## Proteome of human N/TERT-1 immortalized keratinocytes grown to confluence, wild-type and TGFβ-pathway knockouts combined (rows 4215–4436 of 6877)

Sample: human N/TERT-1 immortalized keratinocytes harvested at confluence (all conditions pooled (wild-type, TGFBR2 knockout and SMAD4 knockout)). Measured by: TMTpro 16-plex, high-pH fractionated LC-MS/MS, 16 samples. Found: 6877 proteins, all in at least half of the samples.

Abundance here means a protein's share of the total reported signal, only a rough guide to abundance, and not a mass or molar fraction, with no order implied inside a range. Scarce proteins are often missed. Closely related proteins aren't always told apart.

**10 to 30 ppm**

| Gene name | Protein id | Protein |
| --- | --- | --- |
| ABHD13 | Q7L211 | Protein ABHD13 |
| ACP1 | P24666 | Low molecular weight phosphotyrosine protein phosphatase |
| ADK | P55263 | Adenosine kinase |
| AIG1 | Q9NVV5 | Androgen-induced gene 1 protein |
| AK1 | P00568 | Adenylate kinase isoenzyme 1 |
| ALDOC | P09972 | Fructose-bisphosphate aldolase C |
| AMPD2 | Q01433 | AMP deaminase 2 |
| ANAPC5 | Q9UJX4 | Anaphase-promoting complex subunit 5 |
| ANKRD22 | Q5VYY1 | Ankyrin repeat domain-containing protein 22 |
| ARFGEF2 | Q9Y6D5 | Brefeldin A-inhibited guanine nucleotide-exchange protein 2 |
| ARID4A | P29374 | AT-rich interactive domain-containing protein 4A |
| ARL6IP6 | Q8N6S5 | ADP-ribosylation factor-like protein 6-interacting protein 6 |
| ATP10D | Q9P241 | Phospholipid-transporting ATPase VD |
| ATP13A2 | Q9NQ11 | Polyamine-transporting ATPase 13A2 |
| ATP7A | Q04656 | Copper-transporting ATPase 1 |
| ATP8B3 | O60423 | Phospholipid-transporting ATPase IK |
| ATP9B | O43861 | Probable phospholipid-transporting ATPase IIB |
| BACH1 | O14867 | Transcription regulator protein BACH1 |
| BAG5 | Q9UL15 | BAG family molecular chaperone regulator 5 |
| BCL7C | Q8WUZ0 | B-cell CLL/lymphoma 7 protein family member C |
| BICRA | Q9NZM4 | BRD4-interacting chromatin-remodeling complex-associated protein |
| BRMS1 | Q9HCU9 | Breast cancer metastasis-suppressor 1 |
| BTF3L4 | Q96K17 | Transcription factor BTF3 homolog 4 |
| CAMLG | P49069 | Guided entry of tail-anchored proteins factor CAMLG |
| CASZ1 | Q86V15 | Zinc finger protein castor homolog 1 |
| CCDC50 | Q8IVM0 | Coiled-coil domain-containing protein 50 |
| CCM2 | Q9BSQ5 | Cerebral cavernous malformations 2 protein |
| CCNL2 | Q96S94 | Cyclin-L2 |
| CD58 | P19256 | Lymphocyte function-associated antigen 3 |
| CD99 | P14209 | CD99 antigen |
| CEACAM1 | P13688 | Cell adhesion molecule CEACAM1 |
| CEBPZOS | A8MTT3 | Protein CEBPZOS |
| CEP128 | Q6ZU80 | Centrosomal protein of 128 kDa |
| CHMP2A | O43633 | Charged multivesicular body protein 2a |
| CIAO1 | O76071 | Probable cytosolic iron-sulfur protein assembly protein CIAO1 |
| CLCA4 | Q14CN2 | Calcium-activated chloride channel regulator 4 |
| CLK2 | P49760 | Dual specificity protein kinase CLK2 |
| CMTM3 | Q96MX0 | CKLF-like MARVEL transmembrane domain-containing protein 3 |
| CMTM6 | Q9NX76 | CKLF-like MARVEL transmembrane domain-containing protein 6 |
| CNOT2 | Q9NZN8 | CCR4-NOT transcription complex subunit 2 |
| CNTNAP1 | P78357 | Contactin-associated protein 1 |
| CNTNAP3 | Q9BZ76 | Contactin-associated protein-like 3 |
| COASY | Q13057 | Bifunctional coenzyme A synthase |
| COG4 | Q9H9E3 | Conserved oligomeric Golgi complex subunit 4 |
| COG6 | Q9Y2V7 | Conserved oligomeric Golgi complex subunit 6 |
| COX11 | Q9Y6N1 | Cytochrome c oxidase assembly protein COX11, mitochondrial |
| CPNE1 | Q99829 | Copine-1 |
| CRIM1 | Q9NZV1 | Cysteine-rich motor neuron 1 protein |
| CTSH | P09668 | Pro-cathepsin H |
| CUL2 | Q13617 | Cullin-2 |
| DAGLB | Q8NCG7 | Diacylglycerol lipase-beta |
| DCAF5 | Q96JK2 | DDB1- and CUL4-associated factor 5 |
| DCTN3 | O75935 | Dynactin subunit 3 |
| DDA1 | Q9BW61 | DET1- and DDB1-associated protein 1 |
| DDX55 | Q8NHQ9 | ATP-dependent RNA helicase DDX55 |
| DDX60L | Q5H9U9 | Probable ATP-dependent RNA helicase DDX60-like |
| DMD | P11532 | Dystrophin |
| DNAAF5 | Q86Y56 | Dynein axonemal assembly factor 5 |
| DNPEP | Q9ULA0 | Aspartyl aminopeptidase |
| DPM3 | Q9P2X0 | Dolichol-phosphate mannosyltransferase subunit 3 |
| ECHDC3 | Q96DC8 | Enoyl-CoA hydratase domain-containing protein 3, mitochondrial |
| EED | O75530 | Polycomb protein EED |
| EEFSEC | P57772 | Selenocysteine-specific elongation factor |
| ENO3 | P13929 | Beta-enolase |
| ERO1B | Q86YB8 | ERO1-like protein beta |
| FAM241A | Q8N8J7 | Uncharacterized protein FAM241A |
| FAM83G | A6ND36 | Protein FAM83G |
| FARP2 | O94887 | FERM, ARHGEF and pleckstrin domain-containing protein 2 |
| GAK | O14976 | Cyclin-G-associated kinase |
| GALNT14 | Q96FL9 | Polypeptide N-acetylgalactosaminyltransferase 14 |
| GID8 | Q9NWU2 | Glucose-induced degradation protein 8 homolog |
| GMPR2 | Q9P2T1 | GMP reductase 2 |
| GPR180 | Q86V85 | Integral membrane protein GPR180 |
| GPX4 | P36969 | Phospholipid hydroperoxide glutathione peroxidase GPX4 |
| GRAMD2B | Q96HH9 | GRAM domain-containing protein 2B |
| GSK3B | P49841 | Glycogen synthase kinase-3 beta |
| GYS1 | P13807 | Glycogen [starch] synthase, muscle |
| HAGH | Q16775 | Hydroxyacylglutathione hydrolase, mitochondrial |
| HMGB2 | P26583 | High mobility group protein B2 |
| HOOK3 | Q86VS8 | Protein Hook homolog 3 |
| HSPBP1 | Q9NZL4 | Hsp70-binding protein 1 |
| ICAM1 | P05362 | Intercellular adhesion molecule 1 |
| IFI35 | P80217 | Interferon-induced 35 kDa protein |
| ING4 | Q9UNL4 | Inhibitor of growth protein 4 |
| INPP5F | Q9Y2H2 | Phosphatidylinositide phosphatase SAC2 |
| ISOC1 | Q96CN7 | Isochorismatase domain-containing protein 1 |
| ISOC2 | Q96AB3 | Isochorismatase domain-containing protein 2 |
| KAT14 | Q9H8E8 | Cysteine-rich protein 2-binding protein |
| KIF14 | Q15058 | Kinesin-like protein KIF14 |
| KXD1 | Q9BQD3 | KxDL motif-containing protein 1 |
| LAMA1 | P25391 | Laminin subunit alpha-1 |
| LIAS | O43766 | Lipoyl synthase, mitochondrial |
| LIMS1 | P48059 | LIM and senescent cell antigen-like-containing domain protein 1 |
| LRCH1 | Q9Y2L9 | Leucine-rich repeat and calponin homology domain-containing protein 1 |
| MAFK | O60675 | Transcription factor MafK |
| MAN2B2 | Q9Y2E5 | Epididymis-specific alpha-mannosidase |
| MARVELD1 | Q9BSK0 | MARVEL domain-containing protein 1 |
| MED28 | Q9H204 | Mediator of RNA polymerase II transcription subunit 28 |
| METTL15 | A6NJ78 | 12S rRNA N(4)-cytidine methyltransferase METTL15 |
| MFAP3 | P55082 | Microfibril-associated glycoprotein 3 |
| MIEF1 | Q9NQG6 | Mitochondrial dynamics protein MIEF1 |
| MIS12 | Q9H081 | Protein MIS12 homolog |
| MMS19 | Q96T76 | MMS19 nucleotide excision repair protein homolog |
| MMTAG2 | Q9BU76 | Multiple myeloma tumor-associated protein 2 |
| MNAT1 | P51948 | CDK-activating kinase assembly factor MAT1 |
| MORC2 | Q9Y6X9 | ATPase MORC2 |
| MRS2 | Q9HD23 | Magnesium transporter MRS2 homolog, mitochondrial |
| MTFR1L | Q9H019 | Mitochondrial fission regulator 1-like |
| NAT14 | Q8WUY8 | Probable N-acetyltransferase 14 |
| NCAPD2 | Q15021 | Condensin complex subunit 1 |
| NCAPD3 | P42695 | Condensin-2 complex subunit D3 |
| NEFL | P07196 | Neurofilament light polypeptide |
| NIF3L1 | Q9GZT8 | NIF3-like protein 1 |
| NIT1 | Q86X76 | Deaminated glutathione amidase |
| NME2P1 | O60361 | Putative nucleoside diphosphate kinase |
| NOL4L | Q96MY1 | Nucleolar protein 4-like |
| NUP42 | O15504 | Nucleoporin NUP42 |
| NXT1 | Q9UKK6 | NTF2-related export protein 1 |
| OCRL | Q01968 | Inositol polyphosphate 5-phosphatase OCRL |
| OSBPL11 | Q9BXB4 | Oxysterol-binding protein-related protein 11 |
| PAFAH1B3 | Q15102 | Platelet-activating factor acetylhydrolase IB subunit alpha1 |
| PAXIP1 | Q6ZW49 | PAX-interacting protein 1 |
| PBDC1 | Q9BVG4 | Protein PBDC1 |
| PEX6 | Q13608 | Peroxisomal ATPase PEX6 |
| PHF10 | Q8WUB8 | PHD finger protein 10 |
| PHLDA2 | Q53GA4 | Pleckstrin homology-like domain family A member 2 |
| PIGA | P37287 | Phosphatidylinositol N-acetylglucosaminyltransferase subunit A |
| PIN4 | Q9Y237 | Peptidyl-prolyl cis-trans isomerase NIMA-interacting 4 |
| PIP4K2A | P48426 | Phosphatidylinositol 5-phosphate 4-kinase type-2 alpha |
| PLA2G15 | Q8NCC3 | Lysosomal phospholipase A and acyltransferase |
| PLS1 | Q14651 | Plastin-1 |
| PNPLA4 | P41247 | Patatin-like phospholipase domain-containing protein 4 |
| PNPLA8 | Q9NP80 | Calcium-independent phospholipase A2-gamma |
| POLR3C | Q9BUI4 | DNA-directed RNA polymerase III subunit RPC3 |
| PPP1R7 | Q15435 | Protein phosphatase 1 regulatory subunit 7 |
| PPP6C | O00743 | Serine/threonine-protein phosphatase 6 catalytic subunit |
| PRODH | O43272 | Proline dehydrogenase 1, mitochondrial |
| PSTPIP2 | Q9H939 | Proline-serine-threonine phosphatase-interacting protein 2 |
| RAB11A | P62491 | Ras-related protein Rab-11A |
| RAB6B | Q9NRW1 | Ras-related protein Rab-6B |
| RANBP6 | O60518 | Ran-binding protein 6 |
| RAP2A | P10114 | Ras-related protein Rap-2a |
| RAVER1 | Q8IY67 | Ribonucleoprotein PTB-binding 1 |
| RB1 | P06400 | Retinoblastoma-associated protein |
| REEP4 | Q9H6H4 | Receptor expression-enhancing protein 4 |
| REEP6 | Q96HR9 | Receptor expression-enhancing protein 6 |
| RIC8A | Q9NPQ8 | Chaperone Ric-8A |
| RIOX2 | Q8IUF8 | Ribosomal oxygenase 2 |
| RLF | Q13129 | Zinc finger protein Rlf |
| RNF114 | Q9Y508 | E3 ubiquitin-protein ligase RNF114 |
| RNF121 | Q9H920 | E3 ubiquitin ligase RNF121 |
| RNF167 | Q9H6Y7 | E3 ubiquitin-protein ligase RNF167 |
| RNF169 | Q8NCN4 | E3 ubiquitin-protein ligase RNF169 |
| RNF185 | Q96GF1 | E3 ubiquitin-protein ligase RNF185 |
| RPP40 | O75818 | Ribonuclease P protein subunit p40 |
| RSPRY1 | Q96DX4 | RING finger and SPRY domain-containing protein 1 |
| RUNX1 | Q01196 | Runt-related transcription factor 1 |
| SDCBP | O00560 | Syntenin-1 |
| SDR16C5 | Q8N3Y7 | Epidermal retinol dehydrogenase 2 |
| SELENBP1 | Q13228 | Methanethiol oxidase |
| SFMBT1 | Q9UHJ3 | Scm-like with four MBT domains protein 1 |
| SFT2D3 | Q587I9 | Vesicle transport protein SFT2C |
| SHOC2 | Q9UQ13 | Leucine-rich repeat protein SHOC-2 |
| SIRT3 | Q9NTG7 | NAD-dependent protein deacetylase sirtuin-3, mitochondrial |
| SKIC2 | Q15477 | Superkiller complex protein 2 |
| SLC1A3 | P43003 | Excitatory amino acid transporter 1 |
| SLC35A2 | P78381 | UDP-galactose translocator |
| SLC38A7 | Q9NVC3 | Sodium-coupled neutral amino acid transporter 7 |
| SLC5A6 | Q9Y289 | Sodium-dependent multivitamin transporter |
| SMARCAD1 | Q9H4L7 | SWI/SNF-related matrix-associated actin-dependent regulator of chromatin subfamily A containing DEAD/H box 1 |
| SMIM26 | A0A096LP01 | Small integral membrane protein 26 |
| SMN1 | Q16637 | Survival motor neuron protein |
| SMTN | P53814 | Smoothelin |
| SNX13 | Q9Y5W8 | Sorting nexin-13 |
| SNX30 | Q5VWJ9 | Sorting nexin-30 |
| SP3 | Q02447 | Transcription factor Sp3 |
| SREBF1 | P36956 | Sterol regulatory element-binding protein 1 |
| SREK1IP1 | Q8N9Q2 | Protein SREK1IP1 |
| SRPK2 | P78362 | SRSF protein kinase 2 |
| SRSF8 | Q9BRL6 | Serine/arginine-rich splicing factor 8 |
| ST7 | Q9NRC1 | Suppressor of tumorigenicity 7 protein |
| SYT1 | P21579 | Synaptotagmin-1 |
| TAX1BP3 | O14907 | Tax1-binding protein 3 |
| TBC1D10A | Q9BXI6 | TBC1 domain family member 10A |
| TBCB | Q99426 | Tubulin-folding cofactor B |
| TENM4 | Q6N022 | Teneurin-4 |
| THAP12 | O43422 | 52 kDa repressor of the inhibitor of the protein kinase |
| THSD1 | Q9NS62 | Thrombospondin type-1 domain-containing protein 1 |
| TIMM10B | Q9Y5J6 | Mitochondrial import inner membrane translocase subunit Tim10 B |
| TM2D3 | Q9BRN9 | TM2 domain-containing protein 3 |
| TM7SF3 | Q9NS93 | Transmembrane 7 superfamily member 3 |
| TMEM128 | Q5BJH2 | Transmembrane protein 128 |
| TMEM14C | Q9P0S9 | Transmembrane protein 14C |
| TMEM161B | Q8NDZ6 | Transmembrane protein 161B |
| TMEM168 | Q9H0V1 | Transmembrane protein 168 |
| TMEM62 | Q0P6H9 | Transmembrane protein 62 |
| TOE1 | Q96GM8 | Target of EGR1 protein 1 |
| TOPORS | Q9NS56 | E3 ubiquitin-protein ligase Topors |
| TPST1 | O60507 | Protein-tyrosine sulfotransferase 1 |
| TRAPPC8 | Q9Y2L5 | Trafficking protein particle complex subunit 8 |
| TRIM16 | O95361 | Tripartite motif-containing protein 16 |
| TRIM21 | P19474 | E3 ubiquitin-protein ligase TRIM21 |
| TRIM26 | Q12899 | Tripartite motif-containing protein 26 |
| TRIM27 | P14373 | Zinc finger protein RFP |
| TRMT1 | Q9NXH9 | tRNA (guanine(26)-N(2))-dimethyltransferase |
| TTLL12 | Q14166 | Tubulin--tyrosine ligase-like protein 12 |
| TTYH3 | Q9C0H2 | Protein tweety homolog 3 |
| TYSND1 | Q2T9J0 | Peroxisomal leader peptide-processing protease |
| UBA2 | Q9UBT2 | SUMO-activating enzyme subunit 2 |
| UBL4A | P11441 | Ubiquitin-like protein 4A |
| UBTD2 | Q8WUN7 | Ubiquitin domain-containing protein 2 |
| UPF2 | Q9HAU5 | Regulator of nonsense transcripts 2 |
| VPS28 | Q9UK41 | Vacuolar protein sorting-associated protein 28 homolog |
| VPS72 | Q15906 | Vacuolar protein sorting-associated protein 72 homolog |
| WDR45B | Q5MNZ6 | WD repeat domain phosphoinositide-interacting protein 3 |
| WDR55 | Q9H6Y2 | WD repeat-containing protein 55 |
| XRCC1 | P18887 | DNA repair protein XRCC1 |
| YAP1 | P46937 | Transcriptional coactivator YAP1 |
| ZBTB11 | O95625 | Zinc finger and BTB domain-containing protein 11 |
| ZDHHC6 | Q9H6R6 | Palmitoyltransferase ZDHHC6 |
| ZFX | P17010 | Zinc finger X-chromosomal protein |
| ZGPAT | Q8N5A5 | Zinc finger CCCH-type with G patch domain-containing protein |